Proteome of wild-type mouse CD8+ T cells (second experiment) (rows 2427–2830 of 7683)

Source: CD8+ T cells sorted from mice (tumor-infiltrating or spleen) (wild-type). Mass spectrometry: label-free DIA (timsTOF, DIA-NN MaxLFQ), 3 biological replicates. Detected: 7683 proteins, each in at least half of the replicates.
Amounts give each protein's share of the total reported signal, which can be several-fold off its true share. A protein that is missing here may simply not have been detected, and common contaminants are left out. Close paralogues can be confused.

symbol	name	abundance (ppm)
B3glct	Beta-1,3-glucosyltransferase	81
Acox3	Peroxisomal acyl-coenzyme A oxidase 3	81
Mmut	Methylmalonyl-CoA mutase, mitochondrial	81
Manba	Beta-mannosidase	81
Ndufa12	NADH dehydrogenase [ubiquinone] 1 alpha subcomplex subunit 12	81
Nup133	Nuclear pore complex protein Nup133	81
Psme4	Proteasome activator complex subunit 4	81
Ociad1	OCIA domain-containing protein 1	81
Ddx56	Probable ATP-dependent RNA helicase DDX56	81
Ddx27	Probable ATP-dependent RNA helicase DDX27	81
Parp3	Protein mono-ADP-ribosyltransferase PARP3	81
Kif4	Chromosome-associated kinesin KIF4	81
Exosc8	Exosome complex component RRP43	81
Ik	Protein Red	81
Ass1	Argininosuccinate synthase	81
Pgam5	Serine/threonine-protein phosphatase PGAM5, mitochondrial	81
Q9CRC3	UPF0235 protein C15orf40 homolog	81
Cyth4	Cytohesin-4	81
Vkorc1l1	Vitamin K epoxide reductase complex subunit 1-like protein 1	81
Rbm17	Splicing factor 45	80
Rab9a	Ras-related protein Rab-9A	80
Plod2	Procollagen-lysine,2-oxoglutarate 5-dioxygenase 2	80
Rai14	Ankycorbin	80
Eif4a2	Eukaryotic initiation factor 4A-II	80
Apeh	Acylamino-acid-releasing enzyme	80
Fndc3a	Fibronectin type-III domain-containing protein 3A	80
Nr2f2	COUP transcription factor 2	80
Nedd1	Protein NEDD1	80
Ppp4r2	Serine/threonine-protein phosphatase 4 regulatory subunit 2	80
Itpr2	Inositol 1,4,5-trisphosphate-gated calcium channel ITPR2	80
Cc2d1b	Coiled-coil and C2 domain-containing protein 1B	80
Otud7b	OTU domain-containing protein 7B	80
Mrps9	Small ribosomal subunit protein uS9m	80
Tdp1	Tyrosyl-DNA phosphodiesterase 1	80
Abracl	Costars family protein ABRACL	80
Eif2d	Eukaryotic translation initiation factor 2D	80
Ythdf3	YTH domain-containing family protein 3	80
Nfu1	NFU1 iron-sulfur cluster scaffold homolog, mitochondrial	80
Adgre1	Adhesion G protein-coupled receptor E1	80
Mtpn	Myotrophin	80
Dipk1a	Divergent protein kinase domain 1A	80
Pin4	Peptidyl-prolyl cis-trans isomerase NIMA-interacting 4	80
Nol6	Nucleolar protein 6	80
Fcho2	F-BAR domain only protein 2	79
Aacs	Acetoacetyl-CoA synthetase	79
Tmem65	Transmembrane protein 65	79
Zfc3h1	Zinc finger, C3H1-type containing	79
Cstf3	Cleavage stimulation factor subunit 3	79
Srpra	Signal recognition particle receptor subunit alpha	79
Hmgcl	Hydroxymethylglutaryl-CoA lyase, mitochondrial	79
Pi4ka	Phosphatidylinositol 4-kinase alpha	79
Mrps25	Small ribosomal subunit protein mS25	79
Wdr82	WD repeat-containing protein 82	79
Kiaa2013	Uncharacterized protein KIAA2013	79
Chil3	Chitinase-like protein 3	79
Comtd1	Catechol O-methyltransferase domain-containing protein 1	79
Palld	Palladin	79
Mical1	[F-actin]-monooxygenase MICAL1	79
Bcas3	BCAS3 microtubule associated cell migration factor	79
Snx27	Sorting nexin-27	79
Ints1	Integrator complex subunit 1	79
Flot1	Flotillin-1	79
Nudt9	ADP-ribose pyrophosphatase, mitochondrial	78
Hmgn2	Non-histone chromosomal protein HMG-17	78
Git2	ARF GTPase-activating protein GIT2	78
Chd2	Chromodomain-helicase-DNA-binding protein 2	78
Csnk1a1	Casein kinase I isoform alpha	78
Mocs3	Adenylyltransferase and sulfurtransferase MOCS3	78
Pnpo	Pyridoxine-5'-phosphate oxidase	78
Mrpl23	Large ribosomal subunit protein uL23m	78
Aqr	RNA helicase aquarius	78
Cpa1	Carboxypeptidase A1	78
Hmgn5	High mobility group nucleosome-binding domain-containing protein 5	78
Cdc23	Cell division cycle protein 23 homolog	78
Polr2a	DNA-directed RNA polymerase II subunit RPB1	78
Prrc2c	Protein PRRC2C	78
Npm3	Nucleoplasmin-3	78
Col8a1	Collagen alpha-1(VIII) chain	78
Erh	Enhancer of rudimentary homolog	78
Rab11fip1	Rab11 family-interacting protein 1	78
Bnip1	Vesicle transport protein SEC20	78
Upp1	Uridine phosphorylase 1	78
Exosc10	Exosome complex component 10	77
Trim32	E3 ubiquitin-protein ligase TRIM32	77
Eef1e1	Eukaryotic translation elongation factor 1 epsilon-1	77
Tlr2	Toll-like receptor 2	77
Rfc1	Replication factor C subunit 1	77
Map7d1	MAP7 domain-containing protein 1	77
Elf2	ETS-related transcription factor Elf-2	77
Hebp1	Heme-binding protein 1	77
Ppp1r12a	Protein phosphatase 1 regulatory subunit 12A	77
Fyb1	FYN-binding protein 1	77
Eif2b1	Translation initiation factor eIF2B subunit alpha	77
Chlsn	Cholesin	77
Pcyt1a	Choline-phosphate cytidylyltransferase A	77
Plcb3	1-phosphatidylinositol 4,5-bisphosphate phosphodiesterase beta-3	77
Wtap	Pre-mRNA-splicing regulator WTAP	77
Pon2	Serum paraoxonase/arylesterase 2	77
Eif4g3	Eukaryotic translation initiation factor 4 gamma 3	77
Nudt3	Diphosphoinositol polyphosphate phosphohydrolase 1	77
Sumo1	Small ubiquitin-related modifier 1	77
Fcgr1	High affinity immunoglobulin gamma Fc receptor I	77
Poldip2	Polymerase delta-interacting protein 2	77
Wdr3	WD repeat-containing protein 3	77
Il6st	Interleukin-6 receptor subunit beta	77
Elob	Elongin-B	77
Pola1	DNA polymerase alpha catalytic subunit	77
Nln	Neurolysin, mitochondrial	77
Fabp4	Fatty acid-binding protein, adipocyte	77
Ighm	Immunoglobulin heavy constant mu	77
Trmt5	tRNA (guanine(37)-N(1))-methyltransferase	77
Sun1	SUN domain-containing protein 1	77
Vamp7	Vesicle-associated membrane protein 7	77
Apmap	Adipocyte plasma membrane-associated protein	77
Tdg	G/T mismatch-specific thymine DNA glycosylase	77
Spn	Leukosialin	77
Pak1	Serine/threonine-protein kinase PAK 1	77
Galnt1	Polypeptide N-acetylgalactosaminyltransferase 1	76
Cdc16	Cell division cycle protein 16 homolog	76
Psen1	Presenilin-1	76
Sparc	SPARC	76
Ubap2	Ubiquitin-associated protein 2	76
Shmt1	Serine hydroxymethyltransferase, cytosolic	76
Ube2e2	Ubiquitin-conjugating enzyme E2 E2	76
Prmt5	Protein arginine N-methyltransferase 5	76
Btf3l4	Transcription factor BTF3 homolog 4	76
Strn3	Striatin-3	76
Alg10b	Dol-P-Glc:Glc(2)Man(9)GlcNAc(2)-PP-Dol alpha-1,2-glucosyltransferase	76
Mcmbp	Mini-chromosome maintenance complex-binding protein	76
Slc30a7	Zinc transporter 7	76
Dap3	Small ribosomal subunit protein mS29	76
Gtf2f2	General transcription factor IIF subunit 2	76
Mpc2	Mitochondrial pyruvate carrier 2	76
Kcnab2	Voltage-gated potassium channel subunit beta-2	76
Fkbp11	Peptidyl-prolyl cis-trans isomerase FKBP11	76
Adam10	Disintegrin and metalloproteinase domain-containing protein 10	76
Cyb5b	Cytochrome b5 type B	76
Stk17b	Serine/threonine-protein kinase 17B	76
Cnot1	CCR4-NOT transcription complex subunit 1	76
Igbp1	Immunoglobulin-binding protein 1	76
Fto	Alpha-ketoglutarate-dependent dioxygenase FTO	76
Thumpd3	tRNA (guanine(6)-N(2))-methyltransferase THUMP3	76
Abcb1b	ATP-dependent translocase ABCB1	76
Dnm1	Dynamin-1	76
Smpd4	Sphingomyelin phosphodiesterase 4	76
Icam1	Intercellular adhesion molecule 1	75
Dnph1	5-hydroxymethyl-dUMP N-hydrolase	75
Atxn2	Ataxin-2	75
Use1	Vesicle transport protein USE1	75
Bcl2l13	Bcl-2-like protein 13	75
Anxa8	Annexin A8	75
Arl2	ADP-ribosylation factor-like protein 2	75
Brms1l	Breast cancer metastasis-suppressor 1-like protein	75
Tbc1d2b	TBC1 domain family member 2B	75
Pecr	Peroxisomal trans-2-enoyl-CoA reductase	75
H2-Ab1	H-2 class II histocompatibility antigen, A-D beta chain	75
Pip4p1	Type 1 phosphatidylinositol 4,5-bisphosphate 4-phosphatase	75
Ubac2	Ubiquitin-associated domain-containing protein 2	75
Stk10	Serine/threonine-protein kinase 10	75
Gabarapl2	Gamma-aminobutyric acid receptor-associated protein-like 2	75
Nfkb2	Nuclear factor NF-kappa-B p100 subunit	75
Brd4	Bromodomain-containing protein 4	75
Tns3	Tensin-3	75
Rpap3	RNA polymerase II-associated protein 3	75
Thoc2	THO complex subunit 2	75
Imp3	U3 small nucleolar ribonucleoprotein protein IMP3	75
Stub1	E3 ubiquitin-protein ligase CHIP	75
Bms1	BMS1 homolog, ribosome assembly protein (Yeast)	75
Pdcl	Phosducin-like protein	75
Gsr	Glutathione reductase, mitochondrial	75
Prrc2a	Protein PRRC2A	75
Arhgap22	Rho GTPase-activating protein 22	75
Mrps27	Small ribosomal subunit protein mS27	75
Ccdc22	Coiled-coil domain-containing protein 22	75
Mpi	Mannose-6-phosphate isomerase	75
Cd48	CD48 antigen	74
Vcpip1	Deubiquitinating protein VCPIP1	74
Gmpr2	GMP reductase 2	74
Irgm1	Immunity-related GTPase family M protein 1	74
Abcg3	ATP-binding cassette sub-family G member 3	74
Banf1	Barrier-to-autointegration factor	74
Atp8a1	Phospholipid-transporting ATPase IA	74
Tax1bp3	Tax1-binding protein 3	74
Prxl2b	Prostamide/prostaglandin F synthase	74
Lipa	Lysosomal acid lipase/cholesteryl ester hydrolase	74
Rp2	Protein XRP2	74
Nsd2	Histone-lysine N-methyltransferase NSD2	74
Lig1	DNA ligase 1	74
Prkag1	5'-AMP-activated protein kinase subunit gamma-1	74
Son	Protein SON	74
Herc1	HECT-type E3 ubiquitin transferase	74
Stat5a	Signal transducer and activator of transcription 5A	74
Myo5a	Unconventional myosin-Va	74
Tab1	TGF-beta-activated kinase 1 and MAP3K7-binding protein 1	74
Hs2st1	Heparan sulfate 2-O-sulfotransferase 1	73
Gba1	Lysosomal acid glucosylceramidase	73
Pgrmc1	Membrane-associated progesterone receptor component 1	73
Ppp1cc	Serine/threonine-protein phosphatase PP1-gamma catalytic subunit	73
Srgap2	SLIT-ROBO Rho GTPase-activating protein 2	73
Hgh1	Protein HGH1 homolog	73
Hsd11b1	11-beta-hydroxysteroid dehydrogenase 1	73
Lsm12	Protein LSM12	73
Hat1	Histone acetyltransferase type B catalytic subunit	73
Ecpas	Proteasome adapter and scaffold protein ECM29	73
Abr	Active breakpoint cluster region-related protein	73
Rtn1	Reticulon-1	73
Nes	Nestin	73
Spcs1	Signal peptidase complex subunit 1	73
Abcd1	ATP-binding cassette sub-family D member 1	73
Emg1	Ribosomal RNA small subunit methyltransferase NEP1	73
Ankrd44	Serine/threonine-protein phosphatase 6 regulatory ankyrin repeat subunit B	73
Ehmt1	Histone-lysine N-methyltransferase EHMT1	73
Wbp11	WW domain-binding protein 11	73
Acat2	Acetyl-CoA acetyltransferase, cytosolic	73
Gtf2i	General transcription factor II-I	73
Erbin	Erbin	73
Dguok	Deoxyguanosine kinase, mitochondrial	73
Stx17	Syntaxin-17	73
Lcp2	Lymphocyte cytosolic protein 2	73
Prpf38a	Pre-mRNA-splicing factor 38A	73
Nrbp1	Nuclear receptor-binding protein	73
Rdh11	Retinol dehydrogenase 11	72
Cdk2	Cyclin-dependent kinase 2	72
Parn	Poly(A)-specific ribonuclease PARN	72
Pan2	PAN2-PAN3 deadenylation complex catalytic subunit Pan2	72
Esyt2	Extended synaptotagmin-2	72
Polr2c	DNA-directed RNA polymerase II subunit RPB3	72
Scyl2	SCY1-like protein 2	72
Vti1b	Vesicle transport through interaction with t-SNAREs homolog 1B	72
Ncapd2	Condensin complex subunit 1	72
Pelp1	Proline-, glutamic acid- and leucine-rich protein 1	72
Ppp2r5d	Serine/threonine-protein phosphatase 2A 56 kDa regulatory subunit	72
Tfam	Transcription factor A, mitochondrial	72
Mrpl37	Large ribosomal subunit protein mL37	72
Cryzl1	Quinone oxidoreductase-like protein 1	72
Exosc9	Exosome complex component RRP45	72
Lclat1	Lysocardiolipin acyltransferase 1	72
Tmem30a	Cell cycle control protein 50A	72
Rufy2	RUN and FYVE domain-containing protein 2	72
Sec24d	SEC24 homolog D, COPII coat complex component	72
Dcaf8	DDB1- and CUL4-associated factor 8	72
Pak1ip1	p21-activated protein kinase-interacting protein 1	72
Dnajc5	DnaJ homolog subfamily C member 5	72
Smndc1	Survival of motor neuron-related-splicing factor 30	72
Ccdc88a	Girdin	72
QNG1	Queuosine 5'-phosphate N-glycosylase/hydrolase	72
Dnaja3	DnaJ homolog subfamily A member 3, mitochondrial	72
Cdk11b	Cyclin-dependent kinase 11B	72
Ncam1	Neural cell adhesion molecule 1	71
Gla	Alpha-galactosidase A	71
Mki67	Proliferation marker protein Ki-67	71
Tom1	Target of Myb1 membrane trafficking protein	71
Tmx4	Thioredoxin-related transmembrane protein 4	71
Ghitm	Growth hormone-inducible transmembrane protein	71
Ufsp2	Ufm1-specific protease 2	71
Exoc4	Exocyst complex component 4	71
Nol9	Polynucleotide 5'-hydroxyl-kinase NOL9	71
Mia3	Transport and Golgi organization protein 1 homolog	71
Pdhx	Pyruvate dehydrogenase protein X component, mitochondrial	71
Sptlc1	Serine palmitoyltransferase 1	71
Xab2	Pre-mRNA-splicing factor SYF1	71
Hagh	Hydroxyacylglutathione hydrolase, mitochondrial	71
Ppp1r9b	Neurabin-2	71
Armc10	Armadillo repeat-containing protein 10	71
Adam9	Disintegrin and metalloproteinase domain-containing protein 9	71
Oas1a	2'-5'-oligoadenylate synthase 1A	71
Stat6	Signal transducer and transcription activator 6	71
Focad	Focadhesin	71
Nit1	Deaminated glutathione amidase	71
Pid1	PTB-containing, cubilin and LRP1-interacting protein	71
Lemd2	LEM domain-containing protein 2	71
Hdac4	Histone deacetylase 4	70
Abcb6	ATP-binding cassette sub-family B member 6	70
Kif3b	Kinesin-like protein KIF3B	70
Cul4b	Cullin-4B	70
Uba3	NEDD8-activating enzyme E1 catalytic subunit	70
Lmf1	Lipase maturation factor 1	70
Unc119	Protein unc-119 homolog A	70
Triobp	TRIO and F-actin-binding protein	70
Uhrf2	E3 ubiquitin-protein ligase UHRF2	70
Fgb	Fibrinogen beta chain	70
Cd2ap	CD2-associated protein	70
Galk2	N-acetylgalactosamine kinase	70
Tns2	Tensin-2	69
Q91V76	Ester hydrolase C11orf54 homolog	69
Tsfm	Elongation factor Ts, mitochondrial	69
Mmtag2	Multiple myeloma tumor-associated protein 2 homolog	69
Adprs	ADP-ribosylhydrolase ARH3	69
Dnah1	Dynein axonemal heavy chain 1	69
Slc16a7	Monocarboxylate transporter 2	69
Atp13a1	Endoplasmic reticulum transmembrane helix translocase	69
Pip4k2b	Phosphatidylinositol 5-phosphate 4-kinase type-2 beta	69
Syne1	Nesprin-1	69
Gfm1	Elongation factor G, mitochondrial	69
Thoc6	THO complex subunit 6 homolog	69
Pofut2	GDP-fucose protein O-fucosyltransferase 2	69
Tapbpl	Tapasin-related protein	69
Hs1bp3	HCLS1-binding protein 3	69
Coro2a	Coronin-2A	69
Znf638	Zinc finger protein 638	69
Ankhd1	Ankyrin repeat and KH domain containing 1	69
Xrcc1	DNA repair protein XRCC1	69
Zfp36l2	mRNA decay activator protein ZFP36L2	69
Ca5b	Carbonic anhydrase 5B, mitochondrial	69
Rbms2	RNA-binding motif, single-stranded-interacting protein 2	69
Acsl1	Long-chain-fatty-acid--CoA ligase 1	69
Stim1	Stromal interaction molecule 1	69
Yif1a	Protein YIF1A	69
Bnip2	BCL2/adenovirus E1B 19 kDa protein-interacting protein 2	69
Gna15	Guanine nucleotide-binding protein subunit alpha-15	69
Mtmr12	Myotubularin-related protein 12	69
Nisch	Nischarin	68
Pi4k2a	Phosphatidylinositol 4-kinase type 2-alpha	68
Arhgap4	Rho GTPase activating protein 4	68
Grhpr	Glyoxylate reductase/hydroxypyruvate reductase	68
Osbp	Oxysterol-binding protein 1	68
Runx2	Runt-related transcription factor 2	68
Angptl2	Angiopoietin-related protein 2	68
Coasy	Bifunctional coenzyme A synthase	68
Hspa14	Heat shock 70 kDa protein 14	68
Iqsec2	IQ motif and SEC7 domain-containing protein 2	68
Efr3a	Protein EFR3 homolog A	68
Rftn1	Raftlin	68
Selenoh	Selenoprotein H	68
Asap1	Arf-GAP with SH3 domain, ANK repeat and PH domain-containing protein 1	68
Degs1	Sphingolipid delta(4)-desaturase DES1	68
Vps13c	Intermembrane lipid transfer protein VPS13C	68
Mrc2	C-type mannose receptor 2	68
Anapc4	Anaphase-promoting complex subunit 4	68
Ripk1	Receptor-interacting serine/threonine-protein kinase 1	68
Ivd	Isovaleryl-CoA dehydrogenase, mitochondrial	68
Iah1	Isoamyl acetate-hydrolyzing esterase 1 homolog	68
Ep300	Histone acetyltransferase p300	68
Lamtor1	Ragulator complex protein LAMTOR1	68
Rfc5	Replication factor C subunit 5	68
Mettl13	eEF1A lysine and N-terminal methyltransferase	68
Cog4	Conserved oligomeric Golgi complex subunit 4	68
Gfer	FAD-linked sulfhydryl oxidase ALR	68
P3h1	Prolyl 3-hydroxylase 1	67
Fbxw8	F-box/WD repeat-containing protein 8	67
Pacs1	Phosphofurin acidic cluster sorting protein 1	67
Polr3c	DNA-directed RNA polymerase III subunit RPC3	67
Hibch	3-hydroxyisobutyryl-CoA hydrolase, mitochondrial	67
Fndc3b	Fibronectin type III domain-containing protein 3B	67
Ndufs5	NADH dehydrogenase [ubiquinone] iron-sulfur protein 5	67
Ddx11	ATP-dependent DNA helicase DDX11	67
Ppp3r1	Calcineurin subunit B type 1	67
Ndufb7	NADH dehydrogenase [ubiquinone] 1 beta subcomplex subunit 7	67
Aldh4a1	Delta-1-pyrroline-5-carboxylate dehydrogenase, mitochondrial	67
Dnase2	Deoxyribonuclease-2-alpha	67
Vrk3	Serine/threonine-protein kinase VRK3	67
Tp53	Cellular tumor antigen p53	67
Msto1	Protein misato homolog 1	67
B4galnt1	Beta-1,4 N-acetylgalactosaminyltransferase 1	67
Zfr	Zinc finger RNA-binding protein	67
Lgals8	Galectin-8	67
Map2k2	Dual specificity mitogen-activated protein kinase kinase 2	67
Commd2	COMM domain-containing protein 2	67
Btaf1	B-TFIID TATA-box binding protein associated factor 1	67
Aurkb	Aurora kinase B	67
Washc2	WASH complex subunit 2	67
Pmvk	Phosphomevalonate kinase	67
Abraxas1	BRCA1-A complex subunit Abraxas 1	67
Ttn	Titin	67
Irf2bpl	Probable E3 ubiquitin-protein ligase IRF2BPL	67
Eml3	Echinoderm microtubule-associated protein-like 3	67
Pcid2	PCI domain-containing protein 2	67
Tlr13	Toll-like receptor 13	66
Prrc2b	Protein PRRC2B	66
Ntmt1	N-terminal Xaa-Pro-Lys N-methyltransferase 1	66
Cbr4	3-oxoacyl-[acyl-carrier-protein] reductase	66
Strn4	Striatin-4	66
Trabd	TraB domain-containing protein	66
Gstm5	Glutathione S-transferase Mu 5	66
Ampd2	AMP deaminase 2	66
Fdxr	NADPH:adrenodoxin oxidoreductase, mitochondrial	66
Abcd3	ATP-binding cassette sub-family D member 3	66
Pcf11	Pre-mRNA cleavage complex 2 protein Pcf11	66
Ovca2	Esterase OVCA2	66
Ltbp1	Latent-transforming growth factor beta-binding protein 1	66
Bak1	Bcl-2 homologous antagonist/killer	66
Col18a1	Collagen alpha-1(XVIII) chain	66
Pum2	Pumilio homolog 2	66
Pbdc1	Protein PBDC1	66
Pigs	GPI-anchor transamidase component PIGS	66
Cmtm7	CKLF-like MARVEL transmembrane domain-containing protein 7	66
Ogt	UDP-N-acetylglucosamine--peptide N-acetylglucosaminyltransferase 110 kDa subunit	66
Gemin5	Gem-associated protein 5	66
Abca1	Phospholipid-transporting ATPase ABCA1	66
Scaf8	SR-related and CTD-associated factor 8	66
Nup58	Nucleoporin p58/p45	66
Bud13	BUD13 homolog	66
Hnrnph3	Heterogeneous nuclear ribonucleoprotein H3	66
Haus5	HAUS augmin-like complex subunit 5	66
Dhrs4	Dehydrogenase/reductase SDR family member 4	66
Sgsh	Heparan N-sulfatase	66
Clpp	ATP-dependent Clp protease proteolytic subunit, mitochondrial	66
Drap1	Dr1-associated corepressor	66
Rbm22	Pre-mRNA-splicing factor RBM22	66
Morc3	MORC family CW-type zinc finger protein 3	66
Utp20	Small subunit processome component 20 homolog	66
Itgal	Integrin alpha-L	66
Tram1	Translocating chain-associated membrane protein 1	66
Phyhd1	Phytanoyl-CoA dioxygenase domain-containing protein 1	65